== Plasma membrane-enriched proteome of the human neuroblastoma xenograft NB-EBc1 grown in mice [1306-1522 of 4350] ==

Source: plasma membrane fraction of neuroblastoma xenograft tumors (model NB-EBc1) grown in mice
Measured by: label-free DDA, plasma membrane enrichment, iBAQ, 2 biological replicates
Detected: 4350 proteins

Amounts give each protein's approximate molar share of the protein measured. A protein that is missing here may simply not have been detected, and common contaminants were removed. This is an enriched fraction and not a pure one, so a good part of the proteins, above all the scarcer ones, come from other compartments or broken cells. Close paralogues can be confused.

gene_name	description	amount (ppm)	detected_in	known_location
AKR1B1	Aldo-keto reductase family 1 member B1	79	2/2	cytoplasm
TSPAN15	Tetraspanin-15	78	2/2	cell membrane and late endosome membrane
SURF4	Surfeit locus protein 4	78	2/2	endoplasmic reticulum and Golgi
CLPTM1	Putative lipid scramblase CLPTM1	78	2/2	membrane
TSPAN14	Tetraspanin-14	78	2/2	cell membrane
APEX1	DNA repair nuclease/redox regulator APEX1	78	2/2	nucleus and nucleolus
COMMD3	COMM domain-containing protein 3	78	2/2	cytoplasm and nucleus
NDUFA9	NADH dehydrogenase [ubiquinone] 1 alpha subcomplex subunit 9, mitochondrial	78	2/2	mitochondrion
MCM7	DNA replication licensing factor MCM7	77	2/2	nucleus and chromosome
IDH1	Isocitrate dehydrogenase [NADP] cytoplasmic	77	2/2	cytoplasm and cytosol
RABGAP1	Rab GTPase-activating protein 1	77	2/2	cytoplasm and cytosol
SLC29A1	Equilibrative nucleoside transporter 1	77	2/2	basolateral cell membrane and apical cell membrane
EIF2B1	Translation initiation factor eIF2B subunit alpha	77	2/2	cytoplasm and cytosol
IGLON5	IgLON family member 5	77	2/2	secreted
LMBRD2	G-protein coupled receptor-associated protein LMBRD2	76	2/2	cell membrane
GPRIN1	G protein-regulated inducer of neurite outgrowth 1	76	2/2	cell membrane and cell projection
TMEM208	Transmembrane protein 208	76	1/2	endoplasmic reticulum
SELENOT	Thioredoxin reductase-like selenoprotein T	76	2/2	endoplasmic reticulum
ESD	S-formylglutathione hydrolase	76	2/2	cytoplasm and cytoplasmic vesicle
SLC25A22	Mitochondrial glutamate carrier 1	75	2/2	mitochondrion
ZDHHC20	Palmitoyltransferase ZDHHC20	75	2/2	Golgi and cell membrane
KPNA2	Importin subunit alpha-1	75	2/2	cytoplasm and nucleus
LSM2	U6 snRNA-associated Sm-like protein LSm2	75	2/2	nucleus
FBLN1	Fibulin-1	75	2/2	secreted and extracellular space
SEC11C	Signal peptidase complex catalytic subunit SEC11C	75	2/2	endoplasmic reticulum
CASQ1	Calsequestrin-1	75	1/2	endoplasmic reticulum and sarcoplasmic reticulum
SYTL4	Synaptotagmin-like protein 4	75	2/2	membrane and cell membrane
CCNY	Cyclin-Y	75	2/2	cell membrane and nucleus
P3H1	Prolyl 3-hydroxylase 1	75	2/2	endoplasmic reticulum and secreted
PSMB6	Proteasome subunit beta type-6	75	2/2	cytoplasm and nucleus
PSEN2	Presenilin-2	75	2/2	endoplasmic reticulum and Golgi
UFL1	E3 UFM1-protein ligase 1	75	2/2	endoplasmic reticulum and cytoplasm
THEM6	Protein THEM6	75	2/2	secreted
CHID1	Chitinase domain-containing protein 1	74	2/2	secreted and lysosome
MICOS13	MICOS complex subunit MIC13	74	2/2	mitochondrion
HVCN1	Voltage-gated hydrogen channel 1	74	2/2	cell membrane and apical cell membrane
PPM1G	Protein phosphatase 1G	74	2/2	cytoplasm and membrane
MFF	Mitochondrial fission factor	74	2/2	mitochondrion and peroxisome
NDUFA12	NADH dehydrogenase [ubiquinone] 1 alpha subcomplex subunit 12	74	2/2	mitochondrion
PI4K2A	Phosphatidylinositol 4-kinase type 2-alpha	74	2/2	Golgi and membrane raft
RPS10/RPS10P5	Small ribosomal subunit protein eS10	74	2/2	cytoplasm and nucleus
PSMD13	26S proteasome non-ATPase regulatory subunit 13	74	2/2	
AIDA	Axin interactor, dorsalization-associated protein	74	2/2	
TRAP1	Heat shock protein 75 kDa, mitochondrial	74	2/2	mitochondrion
HNRNPC	Heterogeneous nuclear ribonucleoproteins C1/C2	74	2/2	nucleus
GPR89B/GPR89A	Golgi pH regulator B	74	2/2	Golgi
GPR107	Protein GPR107	74	2/2	cell membrane and Golgi
FGG	Fibrinogen gamma chain	74	2/2	secreted
PEA15	Astrocytic phosphoprotein PEA-15	74	2/2	cytoplasm
CD276	CD276 antigen	73	2/2	membrane
SLC7A6	Y+L amino acid transporter 2	73	2/2	cell membrane
PPP1CC	Serine/threonine-protein phosphatase PP1-gamma catalytic subunit	73	2/2	cytoplasm and nucleus
ATL2	Atlastin-2	73	2/2	endoplasmic reticulum
CARTPT	Cocaine- and amphetamine-regulated transcript protein	73	2/2	secreted
EPHB2	Ephrin type-B receptor 2	73	2/2	cell membrane and cell projection
UBAC2	Ubiquitin-associated domain-containing protein 2	73	2/2	endoplasmic reticulum
FUNDC2	FUN14 domain-containing protein 2	73	2/2	mitochondrion and nucleus
GPC1	Glypican-1	72	2/2	cell membrane and endosome
NUP93	Nuclear pore complex protein Nup93	72	2/2	nucleus and nuclear pore complex
USP5	Ubiquitin carboxyl-terminal hydrolase 5	72	2/2	cytoplasm and stress granule
FAM20B	Glycosaminoglycan xylosylkinase	72	2/2	Golgi
QARS1	Glutamine--tRNA ligase	72	2/2	cytoplasm and cytosol
ATP2B3	Plasma membrane calcium-transporting ATPase 3	72	2/2	cell membrane and presynaptic cell membrane
PSMC3	26S proteasome regulatory subunit 6A	72	2/2	cytoplasm and nucleus
NDUFA6	NADH dehydrogenase [ubiquinone] 1 alpha subcomplex subunit 6	72	2/2	mitochondrion
EFR3B	Protein EFR3 homolog B	72	2/2	cell membrane and cytoplasm
SLC35A4	SLC35A4 upstream open reading frame protein	72	2/2	mitochondrion
PPP2R5E	Serine/threonine-protein phosphatase 2A 56 kDa regulatory subunit epsilon isoform	72	2/2	cytoplasm
PLEKHA5	Pleckstrin homology domain-containing family A member 5	72	2/2	cytoplasm
NDC1	Nucleoporin NDC1	72	2/2	nucleus and nuclear pore complex
COA3	Cytochrome c oxidase assembly factor 3 homolog, mitochondrial	72	2/2	mitochondrion
PSMA2	Proteasome subunit alpha type-2	72	2/2	cytoplasm and nucleus
HSDL1	Inactive hydroxysteroid dehydrogenase-like protein 1	71	2/2	mitochondrion
FAM162B	Protein FAM162B	71	2/2	membrane
GPC6	Glypican-6	71	2/2	cell membrane and secreted
PTDSS2	Phosphatidylserine synthase 2	71	2/2	endoplasmic reticulum
ACP1	Low molecular weight phosphotyrosine protein phosphatase	71	2/2	cytoplasm
RABAC1	Prenylated Rab acceptor protein 1	70	2/2	cell membrane and cytoplasm
DDX3X	ATP-dependent RNA helicase DDX3X	70	2/2	cell membrane and nucleus
MAP2K2	Dual specificity mitogen-activated protein kinase kinase 2	70	2/2	cytoplasm and membrane
DIPK2A	Divergent protein kinase domain 2A	70	2/2	cytoplasmic vesicle and copi-coated vesicle
GSK3B	Glycogen synthase kinase-3 beta	70	2/2	cytoplasm and nucleus
PSMD6	26S proteasome non-ATPase regulatory subunit 6	70	2/2	
CARHSP1	Calcium-regulated heat-stable protein 1	70	2/2	cytoplasm and p-body
ATP11A	Phospholipid-transporting ATPase IH	70	2/2	cell membrane and early endosome
CDKAL1	Threonylcarbamoyladenosine tRNA methylthiotransferase	70	2/2	endoplasmic reticulum
AKAP12	A-kinase anchor protein 12	70	2/2	cytoplasm and cell cortex
AHCYL1	S-adenosylhomocysteine hydrolase-like protein 1	70	2/2	endoplasmic reticulum and cytoplasm
EIF3G	Eukaryotic translation initiation factor 3 subunit G	70	2/2	cytoplasm and nucleus
NTMT1	N-terminal Xaa-Pro-Lys N-methyltransferase 1	70	2/2	nucleus
TARS1	Threonine--tRNA ligase 1, cytoplasmic	70	2/2	cytoplasm
SPARC	SPARC	70	2/2	secreted and extracellular space
RAB4A	Ras-related protein Rab-4A	70	2/2	membrane and cytoplasm
AIMP2	Aminoacyl tRNA synthase complex-interacting multifunctional protein 2	69	2/2	cytoplasm and cytosol
ANKLE2	Ankyrin repeat and LEM domain-containing protein 2	69	2/2	endoplasmic reticulum
DARS1	Aspartate--tRNA ligase, cytoplasmic	69	2/2	cytoplasm and cytosol
COLGALT1	Procollagen galactosyltransferase 1	69	2/2	endoplasmic reticulum
DOCK7	Dedicator of cytokinesis protein 7	69	2/2	cell projection and axon
GLO1	Lactoylglutathione lyase	69	2/2	
DNAJA2	DnaJ homolog subfamily A member 2	69	2/2	membrane
GMFB	Glia maturation factor beta	68	2/2	
HNRNPM	Heterogeneous nuclear ribonucleoprotein M	68	2/2	nucleus and nucleolus
TSG101	Tumor susceptibility gene 101 protein	68	2/2	cytoplasm and early endosome membrane
DNAJC10	DnaJ homolog subfamily C member 10	68	2/2	endoplasmic reticulum
ANXA7	Annexin A7	68	2/2	
PLXNA1	Plexin-A1	68	2/2	cell membrane
KATNAL2	Katanin p60 ATPase-containing subunit A-like 2	68	2/2	cytoplasm and cytoskeleton
PRKAG1	5'-AMP-activated protein kinase subunit gamma-1	67	2/2	
PSMD3	26S proteasome non-ATPase regulatory subunit 3	67	2/2	
NDUFB9	NADH dehydrogenase [ubiquinone] 1 beta subcomplex subunit 9	67	2/2	mitochondrion
PRDX3	Thioredoxin-dependent peroxide reductase, mitochondrial	67	2/2	mitochondrion and cytoplasm
NUDC	Nuclear migration protein nudC	67	2/2	cytoplasm and cytoskeleton
ABI1	Abl interactor 1	67	2/2	cytoplasm and nucleus
PLOD2	Procollagen-lysine,2-oxoglutarate 5-dioxygenase 2	67	2/2	rough endoplasmic reticulum membrane
ABCD3	ATP-binding cassette sub-family D member 3	67	2/2	peroxisome
SFT2D3	Vesicle transport protein SFT2C	67	2/2	membrane
ARCN1	Coatomer subunit delta	67	2/2	cytoplasm and Golgi
PTPRA	Receptor-type tyrosine-protein phosphatase alpha	67	2/2	cell membrane and cell junction
EIF3K	Eukaryotic translation initiation factor 3 subunit K	67	2/2	nucleus and cytoplasm
TWF2	Twinfilin-2	67	2/2	cytoplasm and cytoskeleton
RFC2	Replication factor C subunit 2	67	2/2	nucleus
GNPAT	Dihydroxyacetone phosphate acyltransferase	67	2/2	peroxisome
CLN6	Ceroid-lipofuscinosis neuronal protein 6	66	2/2	endoplasmic reticulum
TRMT112	Multifunctional methyltransferase subunit TRM112-like protein	66	2/2	nucleus and nucleoplasm
MPP2	MAGUK p55 subfamily member 2	66	2/2	cytoplasm and cytoskeleton
ADD2	Beta-adducin	66	2/2	cytoplasm and cytoskeleton
CTTN	Src substrate cortactin	66	2/2	cytoplasm and cytoskeleton
GNG7	Guanine nucleotide-binding protein G(I)/G(S)/G(O) subunit gamma-7	66	2/2	cell membrane
ALG5	Dolichyl-phosphate beta-glucosyltransferase	66	2/2	endoplasmic reticulum
TEX264	Testis-expressed protein 264	66	2/2	endoplasmic reticulum and cytoplasmic vesicle
UBA5	Ubiquitin-like modifier-activating enzyme 5	65	2/2	cytoplasm and nucleus
HSD17B7	3-keto-steroid reductase/17-beta-hydroxysteroid dehydrogenase 7	65	2/2	endoplasmic reticulum
NDUFAF4	NADH dehydrogenase [ubiquinone] 1 alpha subcomplex assembly factor 4	65	2/2	mitochondrion and membrane
TMEM192	Transmembrane protein 192	65	2/2	lysosome and late endosome
IGSF1	Immunoglobulin superfamily member 1	65	2/2	membrane and secreted
SLC7A14	Solute carrier family 7 member 14	65	2/2	lysosome
CSNK2B	Casein kinase II subunit beta	64	2/2	nucleus
ALG10B/ALG10	Dol-P-Glc:Glc(2)Man(9)GlcNAc(2)-PP-Dol alpha-1,2-glucosyltransferase	64	2/2	endoplasmic reticulum
BAG6	Large proline-rich protein BAG6	64	2/2	cytoplasm and cytosol
EIF4G1	Eukaryotic translation initiation factor 4 gamma 1	64	2/2	cytoplasm and nucleus
HSPA13	Heat shock 70 kDa protein 13	64	2/2	microsome and endoplasmic reticulum
XPO5	Exportin-5	64	2/2	nucleus and cytoplasm
C1orf21	Uncharacterized protein C1orf21	64	2/2	
RPA3	Replication protein A 14 kDa subunit	64	2/2	nucleus
TUSC3	Dolichyl-diphosphooligosaccharide--protein glycosyltransferase subunit TUSC3	64	2/2	endoplasmic reticulum
CCDC51	Mitochondrial potassium channel	64	2/2	mitochondrion
UBA52/UBB/UBC	Ubiquitin-ribosomal protein eL40 fusion protein	64	2/2	cytoplasm and nucleus
NEDD8	Ubiquitin-like protein NEDD8	63	2/2	nucleus
IQGAP1	Ras GTPase-activating-like protein IQGAP1	63	2/2	cell membrane and nucleus
POGLUT3	Protein O-glucosyltransferase 3	63	2/2	endoplasmic reticulum
GET3	ATPase GET3	63	2/2	cytoplasm and endoplasmic reticulum
RBX1	E3 ubiquitin-protein ligase RBX1	63	1/2	cytoplasm and nucleus
UCHL5	Ubiquitin carboxyl-terminal hydrolase isozyme L5	63	2/2	cytoplasm and nucleus
ACTR1A	Alpha-centractin	63	2/2	cytoplasm and cytoskeleton
PFDN6	Prefoldin subunit 6	63	1/2	
AP1B1	AP-1 complex subunit beta-1	63	2/2	Golgi and cytoplasmic vesicle
CSNK1G2	Casein kinase I isoform gamma-2	62	2/2	cytoplasm and cell cortex
NUDT5	ADP-sugar pyrophosphatase	62	2/2	nucleus
ATP6V0A2	V-type proton ATPase 116 kDa subunit a 2	62	2/2	cell membrane and endosome membrane
RETREG3	Reticulophagy regulator 3	62	2/2	endoplasmic reticulum
CYB5R1	NADH-cytochrome b5 reductase 1	62	2/2	membrane
WDR77	Methylosome protein WDR77	62	2/2	nucleus and cytoplasm
SFPQ	Splicing factor, proline- and glutamine-rich	62	2/2	nucleus and cytoplasm
DCUN1D3	DCN1-like protein 3	61	2/2	cell membrane and cytoplasm
ARMCX3	Armadillo repeat-containing X-linked protein 3	61	2/2	mitochondrion and cytoplasm
B3GAT3	Galactosylgalactosylxylosylprotein 3-beta-glucuronosyltransferase 3	61	2/2	Golgi
ACAT2	Acetyl-CoA acetyltransferase, cytosolic	61	2/2	cytoplasm and cytosol
NDUFS6	NADH dehydrogenase [ubiquinone] iron-sulfur protein 6, mitochondrial	61	2/2	mitochondrion
ACE	Angiotensin-converting enzyme	61	2/2	cell membrane and cytoplasm
RDX	Radixin	61	2/2	cell membrane and cytoplasm
FBXL20	F-box/LRR-repeat protein 20	60	2/2	cytoplasm
ATP13A3	Polyamine-transporting ATPase 13A3	60	2/2	recycling endosome membrane and early endosome membrane
SLC39A11	Zinc transporter ZIP11	60	2/2	cell membrane and nucleus
CHLSN	Protein cholesin	60	2/2	secreted
SLC5A3	Sodium/myo-inositol cotransporter	60	2/2	apical cell membrane and basolateral cell membrane
COPG1	Coatomer subunit gamma-1	60	2/2	cytoplasm and Golgi
PALS1	Protein PALS1	60	2/2	Golgi and cell membrane
KLC1	Kinesin light chain 1	60	2/2	cell projection and growth cone
EFNB3	Ephrin-B3	60	2/2	membrane
SLC25A4	ADP/ATP translocase 1	59	2/2	mitochondrion and membrane
DTD1	D-aminoacyl-tRNA deacylase 1	59	2/2	nucleus and cytoplasm
VPS4B	Vacuolar protein sorting-associated protein 4B	59	2/2	late endosome membrane
ENPP1	Ectonucleotide pyrophosphatase/phosphodiesterase family member 1	59	2/2	cell membrane and basolateral cell membrane
CADM2	Cell adhesion molecule 2	59	2/2	cell membrane and synapse
APOOL	MICOS complex subunit MIC27	59	2/2	mitochondrion
TMEM41A	Transmembrane protein 41A	59	2/2	membrane
PSMF1	Proteasome inhibitor PI31 subunit	59	2/2	cytoplasm and endoplasmic reticulum
PSMD12	26S proteasome non-ATPase regulatory subunit 12	59	2/2	
EHD1	EH domain-containing protein 1	59	2/2	recycling endosome membrane and early endosome membrane
PEDS1	Plasmanylethanolamine desaturase 1	58	2/2	endoplasmic reticulum
VTI1A	Vesicle transport through interaction with t-SNAREs homolog 1A	58	2/2	cytoplasmic vesicle and Golgi
FXR1	RNA-binding protein FXR1	58	2/2	cytoplasm and cytoplasmic ribonucleoprotein granule
PIP4P2	Type 2 phosphatidylinositol 4,5-bisphosphate 4-phosphatase	58	2/2	late endosome membrane and lysosome
PDCD6	Programmed cell death protein 6	58	2/2	endoplasmic reticulum and cytoplasmic vesicle
TPP2	Tripeptidyl-peptidase 2	58	2/2	cytoplasm and nucleus
NDUFB8	NADH dehydrogenase [ubiquinone] 1 beta subcomplex subunit 8, mitochondrial	58	2/2	mitochondrion
SRP54	Signal recognition particle subunit SRP54	58	2/2	nucleus and cytoplasm
POGLUT1	Protein O-glucosyltransferase 1	58	2/2	endoplasmic reticulum
SLC38A9	Neutral amino acid transporter 9	57	2/2	lysosome and late endosome membrane
NIPA1	Magnesium transporter NIPA1	57	2/2	cell membrane and early endosome
DYSF	Dysferlin	57	2/2	cell membrane and sarcolemma
ZDHHC3	Palmitoyltransferase ZDHHC3	57	2/2	Golgi
CYP20A1	Cytochrome P450 20A1	57	2/2	membrane
PAFAH1B2	Platelet-activating factor acetylhydrolase IB subunit alpha2	57	2/2	cytoplasm
CSNK1G1	Casein kinase I isoform gamma-1	57	2/2	cytoplasm
GOLGB1	Golgin subfamily B member 1	57	2/2	Golgi
MAGT1	Dolichyl-diphosphooligosaccharide--protein glycosyltransferase subunit MAGT1	57	2/2	cell membrane and endoplasmic reticulum
TIMM10	Mitochondrial import inner membrane translocase subunit Tim10	57	2/2	mitochondrion
PARK7	Parkinson disease protein 7	57	2/2	cell membrane and cytoplasm
PRKAR2A	cAMP-dependent protein kinase type II-alpha regulatory subunit	57	2/2	cytoplasm and cell membrane
TMEFF1	Tomoregulin-1	57	2/2	cell membrane
ETF1	Eukaryotic peptide chain release factor subunit 1	57	2/2	cytoplasm
PI4KA	Phosphatidylinositol 4-kinase alpha	56	2/2	cytoplasm and cell membrane
ACSL4	Long-chain-fatty-acid--CoA ligase 4	56	2/2	mitochondrion and peroxisome
GNPDA1	Glucosamine-6-phosphate deaminase 1	56	2/2	cytoplasm
RARS1	Arginine--tRNA ligase, cytoplasmic	56	2/2	cytoplasm and cytosol
YIPF5	Protein YIPF5	56	1/2	endoplasmic reticulum and Golgi